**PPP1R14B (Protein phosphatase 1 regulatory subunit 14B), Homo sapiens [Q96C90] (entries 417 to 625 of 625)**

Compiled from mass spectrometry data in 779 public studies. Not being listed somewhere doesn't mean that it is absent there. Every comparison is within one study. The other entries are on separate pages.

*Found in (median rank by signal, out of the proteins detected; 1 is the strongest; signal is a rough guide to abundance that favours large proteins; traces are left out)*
SW620 cells [no. 3000 of 5000 (4 studies, 790 to 4200)]
ML-2 cells [no. 3300 of 5800 (1 study)]
enteroids [no. 3400 of 6300 (1 study)]
LM2 cells [no. 3600 of 7100 (1 study)]
iPSC-derived myoblasts [no. 3300 of 5700 (1 study)]
skin-derived mast cells [no. 2800 of 4100 (1 study)]
iPSC-derived endothelial cells [no. 3600 of 6700 (1 study)]
A-498 cells [no. 3200 of 5300 (2 studies, 1500 to 5000)]
cancer-associated fibroblasts [no. 3600 of 6700 (2 studies, 3500 to 3800)]
RH36 cells [no. 2900 of 4300 (1 study)]
Caco-2 cells [no. 3400 of 5700 (4 studies, 2000 to 4300)]
VL-17A cells [no. 3500 of 6100 (1 study)]
acute myeloid leukemia cells [no. 2900 of 4300 (1 study)]
peripheral blood AML blasts [no. 3300 of 5500 (1 study)]
Ewing sarcoma cells [no. 3900 of 7300 (1 study)]
HepAD38 cells [no. 3000 of 4400 (1 study)]
OECM-1 cells [no. 3800 of 6700 (1 study)]
Flp-In 293 cells [no. 4100 of 7700 (1 study)]
293T cells [no. 3400 of 5400 (2 studies, 1900 to 4900)]
HaCaT cells (Homo sapiens with Human alphaherpesvirus 1) [no. 3800 of 6600 (1 study)]
cultured cancer cells [no. 4300 of 8300 (1 study)]
transplanted colon organoids [no. 3800 of 6700 (1 study)]
PANC-1 cells [no. 4200 of 7800 (3 studies, 1300 to 4400)]
pancreatic cancer cells [no. 3700 of 6300 (1 study)]
cancer cell lines [no. 3900 of 6600 (1 study)]
EGI-1 cells [no. 3600 of 5800 (1 study)]
dermal microvascular endothelial cells [no. 4000 of 6700 (2 studies, 3900 to 4100)]
articular chondrocytes [no. 4200 of 7200 (1 study)]
Huh7 cells (Homo sapiens with Severe acute respiratory syndrome coronavirus 2) [no. 3800 of 5900 (2 studies, 2500 to 5200)]
myocardium [no. 3900 of 6000 (1 study)]
naive T cells [no. 3700 of 5400 (1 study)]
foreskin fibroblasts [no. 3900 of 5900 (2 studies, 1600 to 6200)]
OV81.2 cells [no. 4300 of 7200 (1 study)]
ovarian clear cell carcinoma cells [no. 4100 of 6100 (1 study)]
SK-MEL-28 cells [no. 5400 of 11000 (1 study)]
colon cancer cells [no. 4100 of 6100 (1 study)]
293T cells (Homo sapiens with Severe acute respiratory syndrome coronavirus 2) [no. 4800 of 7600 (1 study)]
iPSC-derived dopaminergic neurons [no. 5100 of 8800 (1 study)]
BT-549 cells [no. 4600 of 7000 (3 studies, 1500 to 4700)]
H1299 cells [no. 4800 of 7300 (3 studies, 1100 to 5300)]
TEX cells [no. 4600 of 6800 (1 study)]
cholangiocytes [no. 4800 of 7500 (1 study)]
placenta barrier model [no. 4700 of 7000 (1 study)]
lung [no. 5600 of 9800 (2 studies, 5500 to 5800)]
HFFF2 cells [no. 4700 of 6700 (1 study)]
HFFF-TERT fibroblasts (Homo sapiens with human cytomegalovirus) [no. 5000 of 7300 (1 study)]
H441 cells [no. 5200 of 7700 (2 studies, 5100 to 5300)]
iPSC-derived neuronal cells [no. 5200 of 7600 (1 study)]
SNU-C5 cells [no. 5400 of 8000 (1 study)]
NALM-6 cells [no. 5500 of 8100 (1 study)]
HEK293 Flp-In cells [no. 5700 of 8400 (1 study)]
iPSC-derived neural cells [no. 5700 of 8300 (1 study)]
SNU-C5 cells (Homo sapiens with Escherichia coli) [no. 6100 of 9100 (1 study)]
kidney tubular epithelial cells [no. 6100 of 9200 (1 study)]

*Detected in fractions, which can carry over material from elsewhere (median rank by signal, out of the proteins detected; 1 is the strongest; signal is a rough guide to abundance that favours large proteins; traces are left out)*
MDA-MB-231 cells, membranes [no. 270 of 4300 (1 study)]
iPSC-derived motor neurons, synaptosomes [no. 320 of 3300 (1 study)]
MDA-MB-231 cells, cytosol [no. 360 of 4200 (1 study)]
engineered vascular tissue, soluble extract [no. 870 of 8100 (1 study)]
Man-13 embryonic stem cells, culture medium [no. 560 of 2300 (1 study)]
fetal cortex cerebroids, cellular CHAPS-soluble fraction [no. 630 of 2700 (1 study)]
dental pulp stem cells, culture medium [no. 580 of 2300 (1 study)]
bone marrow mesenchymal stromal cells, culture medium [no. 550 of 1900 (1 study)]
KG-1a cells, SMA-resistant membranes [no. 700 of 2700 (1 study)]
MDS-L cells, nucleus [no. 700 of 2400 (1 study)]
HCT116 cells, culture medium [no. 720 of 2500 (1 study)]
NBL-S cells, plasma membrane [no. 1100 of 4800 (1 study)]
SH-SY5Y cells, plasma membrane [no. 1200 of 4600 (1 study)]
NB-EBC1 cells, plasma membrane [no. 1300 of 5000 (1 study)]
SW480 cells, culture medium [no. 1400 of 5100 (1 study)]

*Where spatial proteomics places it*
cytosol [NCI-H1975 cells, U2OS cells, HEK293 cells, SGBS adipocytes, iNeurons, CFBE41o- cells]

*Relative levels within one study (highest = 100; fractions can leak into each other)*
haematopoietic and lymphoid cancer cell lines 100, prostate cancer cell lines 99, autonomic ganglia cancer cell lines 83, pleura cancer cell lines 76, down to bone cancer cell lines 28
KG-1a cells 100, ME-1 cells 64, MM1 cells 63, Kasumi-1 cells 60, down to THP-1 cells 17
TT cells 100, COR-L24 cells 55, SU.86.86 cells 46, KYSE-270 cells 9
HUVEC 100, iPSC-derived endothelial cells 61, induced pluripotent stem cells 15
SK-N-AS cells 100, Jurkat cells 45, CAL-33 cells 44, HEK293T cells 42
RPE1 cells 100, HCT116 cells 59, HEK293T cells 57, U2OS cells 52
PH5CH hepatocytes 100, HLE cells 86, Hep3B cells 52, SNU-182 cells 49, down to HepG2 cells 24
SK-MEL-147 cells 100, NCI-H1975 cells 85, Jurkat cells 54, K562 cells 51, down to SK-MEL-2 cells 23
HPAC cells 100, Panc 10.05 cells 24, AsPC-1 cells 16, MIA PaCa-2 cells 9, down to SW1990 cells 3
PH5CH cells 100, HLE cells 87, PH5CH-LTm cells 77, PH5CM-LTb1 cells 53, down to HepG2 cells 24
NCI-H23 cells culture medium 100, NCI-H1975 cells culture medium 80, NCI-H1437 cells culture medium 29
ES-2 cells 100, OVSAHO cells 64, KURAMOCHI cells 61, IGROV1 cells 59, down to A2780 cells 38
fractions of neural stem cells: cytosol 100, whole 87, nucleus 32

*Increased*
human A673 Ewing sarcoma cells with doxycycline-inducible EWSR1-FLI1 shRNA | doxycycline-induced EWSR1-FLI1 knockdown vs untreated | 1.6-fold (n=3)
primary B cells isolated from human peripheral blood and cultured | EBV infection (2 days) vs uninfected | 1.8-fold (n=3)
primary B cells isolated from human peripheral blood and cultured | EBV infection (4 days) vs uninfected | 2.6-fold (n=3)
primary B cells isolated from human peripheral blood and cultured | EBV infection (7 days) vs uninfected | 2.3-fold (n=3)
primary B cells isolated from human peripheral blood and cultured | EBV infection (14 days) vs uninfected | 1.9-fold (n=3)
primary B cells isolated from human peripheral blood and cultured | EBV infection (28 days) vs uninfected | 2-fold (n=3)
human C3A hepatocellular carcinoma cells | 3D culture vs 2D culture | 1.7-fold (n=3)
human Calu-3 cells | SARS-CoV-2 infection (24 h) vs mock | 1.8-fold (n=3)
human cerebral organoids derived from stem cells | day 70 vs day 0 of differentiation | 2.2-fold (n=4)
human cerebral organoids derived from stem cells | day 120 vs day 0 of differentiation | 1.9-fold (n=4)
colon tissue from colorectal cancer patients | colorectal cancer tumor vs adjacent normal tissue | 1.9-fold (n=45)
laser-microdissected epithelial cells from human fallopian tube lesions and high-grade serous carcinoma | STIL vs FOXJ1-negative epithelium | 1.6-fold (n=8)
laser-microdissected epithelial cells from human fallopian tube lesions and high-grade serous carcinoma | invasive carcinoma vs FOXJ1-negative epithelium | 1.7-fold (n=6)
human HCCLM3 hepatocellular carcinoma cells | TGFB1 (10 ng/mL, 48 h) vs untreated | 2.2-fold (n=3)
human HEK293T cells | ATP5PD knockout vs wild type | 1.5-fold (n=3)
immature hepatocytes (day 16 of differentiation) derived from human embryonic stem cells | HNF4A DNA-binding domain deletion vs wild type, at day 16 | 2.1-fold (n=4)
human HT-1080 fibrosarcoma cells | miR-940 overexpression vs control pre-miR transfection | 1.5-fold (n=4)
proliferative early-passage human IMR90 lung fibroblasts | Inflachromene (5 days) vs untreated | 2.3-fold (n=3)
H9 human embryonic stem cells differentiating into induced neurons by NGN2 induction | day 10 vs day 0 of neuronal differentiation | 1.3-fold (n=2)
H9 human embryonic stem cells differentiating into induced neurons by NGN2 induction | day 12 vs day 0 of neuronal differentiation | 1.3-fold (n=2)
human iPSC-derived cardiomyocytes | day 60 vs day 5 of maturation, cTnC D65A mutant | 1.6-fold (n=3)
human iPSC-derived endothelial cells vs human induced pluripotent stem cells | iPSC-derived endothelial cells (day 21) vs undifferentiated iPSCs | 3.2-fold (n=3)
human K029A melanoma cells | chronic BRAF-inhibitor resistant vs parental, both DMSO-treated | 2.2-fold (n=3)
immortalized human KM155C25 skeletal muscle satellite cells | differentiation day 3 (72 h) vs proliferating myoblasts (day -1) | 1.4-fold (n=3)
immortalized human KM155C25 skeletal muscle satellite cells | differentiation day 4 (96 h) vs proliferating myoblasts (day -1) | 1.5-fold (n=3)
liver tissue from patients with hepatocellular carcinoma | hepatocellular carcinoma tumor vs adjacent non-tumor tissue | 1.7-fold (n=124)
human MDA-MB-231 triple-negative breast cancer cells | cisplatin-resistant vs cisplatin-sensitive | quantified only in cisplatin resistant (n=3)
hSYN1::dTomato-positive cells FACS-sorted from telencephalic organoids grown from human H9 dual reporter stem cells | day 120 vs day 40 in hSYN1::dTomato+ neurons | 1.3-fold (n=3)
human PC3 prostate cancer cells vs human RWPE-1 benign prostate epithelial cells | PC3 prostate cancer cells vs benign RWPE-1 cells, both in MEM | 1.5-fold (n=3)
human RD-ES Ewing sarcoma cells with doxycycline-inducible EWSR1-FLI1 shRNA | doxycycline-induced EWSR1-FLI1 knockdown vs untreated | 1.6-fold (n=3)
in vitro differentiated human SGBS adipocytes | 10 µM TBBPS vs DMSO (4 days) | 2-fold (n=4)
in vitro differentiated human SGBS adipocytes | 10 µM TCBPS vs DMSO (4 days) | 2.2-fold (n=4)
human SH-SY5Y neuroblastoma cells | differentiation for 10 days vs undifferentiated, wild type | 1.6-fold (n=3)
human thymus tissue | type B3 thymoma vs type A thymoma | 3.3-fold (n=5)

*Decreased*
human ASC/TERT1 adipose-derived mesenchymal stem cells carrying an empty vector | osteogenic induction for 14 days vs growth medium (day 0), mock control cells | 1.6-fold (n=3)
human ASC/TERT1 adipose-derived mesenchymal stem cells carrying a control shRNA vector | osteogenic induction for 14 days vs growth medium (day 0), control shRNA cells | 1.7-fold (n=3)
human Calu-3 lung adenocarcinoma cells | alpha variant SARS-CoV-2 (7 days) vs not infected | 1.3-fold (n=3)
differentiated epithelial cells of human colon organoids grown in vitro vs stem cells of human colon organoids grown in vitro | differentiated cells vs stem cells | 1.6-fold (n=3)
10-week cortical organoids differentiated from human induced pluripotent stem cells vs human induced pluripotent stem cells (UCLiOO017-A-1 line) | cortical organoids (IDMA medium) vs undifferentiated iPSCs | 1.8-fold (n=3)
10-week cortical organoids differentiated from human induced pluripotent stem cells vs human induced pluripotent stem cells (UCLiOO017-A-1 line) | cortical organoids (BrainPhys medium) vs undifferentiated iPSCs | 3.4-fold (n=3)
cultured human cells | covalent PIN1 inhibitor CL41 vs DMSO | 1.5-fold (n=2)
human neural stem cells differentiated in culture for 14 days vs human neural stem cells in culture | 14 days of differentiation (PBS) vs undifferentiated | 1.7-fold (n=3)
adipocytes differentiated in culture from stromal vascular fraction cells of human subcutaneous adipose tissue | rosiglitazone vs solvent control | 2.5-fold (n=7)
esophageal biopsies from humans | Barrett's esophagus vs normal esophagus | 2.7-fold (n=5)
human EW-7 Ewing sarcoma cells with doxycycline-inducible EWSR1-FLI1 shRNA | doxycycline-induced EWSR1-FLI1 knockdown vs untreated | 1.5-fold (n=3)
human H1688 small cell lung cancer cells stably expressing ZsGreen | ADAM12S overexpression vs ZsGreen control | 1.8-fold (n=3)
human HEK293T cells | chronic heat stress 39 °C for 1 day vs 37 °C, wild type | 2.2-fold (n=3)
human HEK293T cells | chronic heat stress 39 °C for 4 days vs 37 °C, wild type | 3.3-fold (n=3)
human HEK293T cells | chronic heat stress 39 °C for 4 days vs 37 °C, Hsp90β knockout | 1.8-fold (n=3)
human HEK293T cells | NDUFB10 knockout vs wild type | 1.7-fold (n=3)
human HEK293T cells | NDUFS2 knockout vs wild type | 1.7-fold (n=3)
human HEK293T cells | MG132 vs DMSO in complete medium | 1.8-fold (n=4)
human HEK293T cells | MG132 vs DMSO in cysteine-free medium | 2.2-fold (n=4)
hepatic progenitor cells (day 9 of differentiation) derived from human embryonic stem cells | HNF4A SUMO consensus motif mutant (K365R, D367A) vs wild type, at day 9 | 1.6-fold (n=4)
human HFF-1 foreskin fibroblasts | HCMV infection (48 h) vs mock, in wild-type cells | 1.8-fold (n=4)
human HFF-1 foreskin fibroblasts | HCMV infection (72 h) vs mock, in wild-type cells | 1.9-fold (n=4)
human HFF-1 foreskin fibroblasts | HCMV infection (72 h) vs mock, in ZAP knockout cells | 1.9-fold (n=4)
human HFFF-TERT fibroblasts | MG132 (from 2 h after infection) vs no MG132, in vaccinia virus infection at 12 h | 1.5-fold (n=3)
human HL-60 acute myeloid leukemia cells | venetoclax-azacitidine resistant subline vs parental | 6.4-fold (n=4)
human HMC3 microglial cells | Torin2 (24 h) vs DMSO | 1.8-fold (n=3)
proliferative early-passage human IMR90 lung fibroblasts | serum starvation (0.01% FBS, 1 day) vs complete medium | 1.6-fold (n=3)
human hiPSC-derived Ngn2-induced neurons vs human hiPSCs | Ngn2-induced neurons (18 days) vs hiPSCs | 3.5-fold (n=2)
day-12 induced neurons derived from human H9 embryonic stem cells | ATG12 knockout vs wild type | 1.6-fold (n=3)
human iPSC-derived cells carrying doxycycline-inducible NGN2, cultured feeder-free | day 14 of neuronal induction vs undifferentiated iPSCs | 1.9-fold (n=3)
human induced pluripotent stem cells 201B7 vs human dermal fibroblasts HDF1388 in culture | iPSC 201B7 vs parental dermal fibroblasts | 7.2-fold (n=3)
small extracellular vesicles from the supernatant of human iPSC-derived astrocytes | JC polyomavirus infection (day 14) vs mock infection | 1.8-fold (n=4)
small extracellular vesicles from the supernatant of human iPSC-derived astrocytes | JC polyomavirus infection (day 28) vs mock infection | 2.1-fold (n=4)
human KOLF2.1J iPSCs differentiated into neurons in culture | day 14 of neuronal differentiation vs undifferentiated iPSCs | 5.4-fold (n=5)
human KOLF2.1J iPSCs differentiated into neurons in culture | day 21 of neuronal differentiation vs undifferentiated iPSCs | quantified only in day 0 (n=5)
human NGN3-inducible iPSC-derived neurons (NGN3m line) differentiated in culture | day 5 vs day 3 of doxycycline-induced NGN3 differentiation | 1.7-fold (n=3)
human iPSC-derived (KOLF2.1J) neurons differentiated for 21 days | HSV-1 (MOI 1, 5 days) vs mock infection | 1.7-fold (n=3)
human Ff-I01 iPSCs differentiated into hepatocyte-like cells in 2D culture | day 4 of differentiation vs day 0 iPSCs | 1.8-fold (n=2)
human Ff-I01 iPSCs differentiated into hepatocyte-like cells in 2D culture | day 7 of differentiation vs day 0 iPSCs | 4-fold (n=3)
human Ff-I01 iPSCs differentiated into hepatocyte-like cells in 2D culture | day 9 of differentiation vs day 0 iPSCs | 5.4-fold (n=3)
human Ff-I01 iPSCs differentiated into hepatocyte-like cells in 2D culture | day 11 of differentiation vs day 0 iPSCs | 4-fold (n=3); this study has 3 more such comparisons
human jejunal enteroids derived from adult stem cells | basal-out suspension culture vs Matrigel culture, both in differentiation medium for 6 days | 4.5-fold (n=4)
human jejunal enteroids derived from adult stem cells | apical-out suspension culture vs Matrigel culture, both in differentiation medium for 6 days | 4.3-fold (n=4)
human K562 cells stably transduced with a lentiviral vector | LIN28A overexpression vs empty vector | 1.4-fold (n=3)
left ventricular myocardial tissue of human adults | aortic valve stenosis vs mitral valve regurgitation | 3.6-fold (n=17)
human LNCaP prostate cancer cells vs human RWPE-1 benign prostate epithelial cells | LNCaP prostate cancer cells vs benign RWPE-1 cells, both in MEM | 2-fold (n=3)
human LNCaP cells grown in charcoal-stripped serum medium | 10 nM R1881 vs ethanol vehicle | 1.6-fold (n=3)
human MCF7 breast cancer cells | co-culture with MDA-MB-231 cells (24 h, Transwell) vs culture alone | 1.3-fold (n=3)
human MCF-7 breast cancer cells FACS-sorted from 3D spheroids | co-culture with neural progenitor cells vs spheroids alone | 3.2-fold (n=4)
human PaTu-8902 pancreatic cancer cells | 500 nM brequinar (7 days) vs DMSO | 1.5-fold (n=3)
primary proximal tubular epithelial cells cultured from human kidney | hypoxia (1% O2, 24 h) vs normoxia (20% O2, 24 h) | 1.3-fold (n=3)
human ReNcell neural stem cells differentiated into neurons | day 3 vs day 0 of neuronal induction, 3D culture | 1.8-fold (n=2)
human ReNcell neural stem cells differentiated into neurons | day 8 vs day 0 of neuronal induction, 3D culture | 1.8-fold (n=2)
human ReNcell neural stem cells differentiated into neurons | day 18 vs day 0 of neuronal induction, 3D culture | 3.3-fold (n=2)
human SH-SY5Y neuroblastoma cells | retinoic acid in 3% FBS for 6 days vs undifferentiated | 2.7-fold (n=3)
human SW620 colorectal cancer cells | oxaliplatin vs untreated, both with OGT knockdown | 1.6-fold (n=3)
human THP-1 cells | Semliki Forest virus infection vs mock | 1.6-fold (n=4)
human U1 promonocytic cells latently infected with HIV-1 | DON vs untreated | 1.4-fold (n=3)
human U1 promonocytic cells latently infected with HIV-1 | DON plus prostratin vs untreated | 1.4-fold (n=3)
culture supernatant of human U937 cells | TNF plus Smac mimetic plus IDN-6556 (7 h) vs untreated | 3.1-fold (n=4)
culture supernatant of human U937 cells | IDN-6556 added to TNF plus Smac mimetic (7 h) | 2.5-fold (n=4)
human U937 promonocytic cells | DON vs untreated | 1.3-fold (n=3)
human U937 promonocytic cells | DON plus prostratin vs untreated | 1.5-fold (n=3)

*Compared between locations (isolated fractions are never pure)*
Homo sapiens CD4+ T cells | nucleus vs cytosol, resting cells | 6.3-fold lower (n=3)
Homo sapiens CD4+ T cells | membrane/organelle fraction vs cytosol, resting cells | 3-fold lower (n=3)
Homo sapiens HEK293F cells | nuclear fraction vs cytoplasmic fraction | quantified only in cytoplasm input (n=4)
Homo sapiens | HepG2 cells vs PH5CH hepatocytes | 4.2-fold lower (n=3)
Homo sapiens | HUVECs vs iPSCs | 4.6-fold higher (n=3)
Homo sapiens iPSC-derived cortical neurons | neurites vs somata, wild-type ZNF804A | 2.7-fold higher (n=5)
sorted cells of the IDH1-mutant astrocytoma-derived line LGG275 after growth factor withdrawal | CD44-negative GLAST-negative oligodendrocyte-like cells vs CD44-positive GLAST-positive astrocyte-like cells | 1.6-fold higher (n=3)
Homo sapiens | MCF-7 vs HEK293 cells | 1.6-fold higher (n=3)
human neural stem cells | nucleus vs whole cell input | 2.4-fold lower (n=4)
human neural stem cells | nucleus vs cytosol | 3.1-fold lower (n=4)
Homo sapiens | hSYN1::dTomato+ neurons vs SOX2::EGFP+ progenitors at day 40 | 1.3-fold higher (n=3)
Homo sapiens | hSYN1::dTomato+ neurons vs SOX2::EGFP+ progenitors at day 60 | 1.5-fold higher (n=3)
Homo sapiens | hSYN1::dTomato+ neurons vs SOX2::EGFP+ progenitors at day 90 | 1.3-fold higher (n=3)
Homo sapiens | PC3 vs 22RV1 cells, both vehicle controls in full medium | 2.4-fold lower (n=2)

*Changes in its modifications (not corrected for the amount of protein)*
K146 acetylation (Q96C90): human HAP1 cells | HDAC3 knockout with catalytically inactive HDAC3 vs wild type | 1.5-fold lower (n=3)
S32 phosphorylation (Q96C90): human 5637 bladder cancer cells | hypoxia and glucose deprivation vs normoxia and glucose-replete | quantified only in 5637 normoxia (n=3)
S32 phosphorylation (Q96C90): human BL-2 Burkitt lymphoma cells | 30 min anti-IgM stimulation vs unstimulated, both with DMSO solvent | 1.4-fold lower (n=2)
S32 phosphorylation (Q96C90): human HCT116 cells | Salmonella infection (2 h) vs uninfected | 2.4-fold lower (n=3)
S32 phosphorylation (Q96C90): human MIA PaCa-2 pancreatic cancer cells | MRTX1257 (24 h) vs DMSO | 1.3-fold lower (n=4)
S32 phosphorylation (Q96C90): human retinal pigment epithelial cells | okadaic acid vs untreated | 1.5-fold lower (n=3)
S32 phosphorylation (Q96C90): human RPE1 epithelial cells | DYRK1B-SFB overexpression (doxycycline, 36 h) vs DYRK1B control line | 1.6-fold lower (n=2)
S32 phosphorylation (Q96C90): human RPE-1 retinal pigment epithelial cells | DYRK1A(WT)-SFB overexpression vs parental | 2.1-fold lower (n=4)
S32 phosphorylation (Q96C90): human RPE-1 retinal pigment epithelial cells | kinase-dead DYRK1A(K188R)-SFB vs wild-type DYRK1A-SFB overexpression | 2.6-fold higher (n=4)
S32 phosphorylation (Q96C90): human SW-480 colorectal adenocarcinoma cells | LB-100 (4 µM, 12 h) vs untreated | 2.5-fold higher (n=4)
T143 phosphorylation (Q96C90): human NCI-H358 lung cancer cells | MRTX1257 (24 h) vs DMSO | 2.4-fold lower (n=4)
T143 phosphorylation (Q96C90): human MIA PaCa-2 pancreatic cancer cells | MRTX1257 (24 h) vs DMSO | 3.6-fold lower (n=4)
T143 phosphorylation (Q96C90): human retinal pigment epithelial cells | USP7 inhibitor (4 h) vs untreated | 1.4-fold lower (n=2)
T143 phosphorylation (Q96C90): human SW837 colorectal cancer cells | MRTX1257 (24 h) vs DMSO | 1.7-fold lower (n=4)
T57 phosphorylation (Q96C90): human D425 medulloblastoma cells | Prostetin (250 nM, 1 h) vs DMSO, both stimulated with bFGF | 1.5-fold lower (n=3)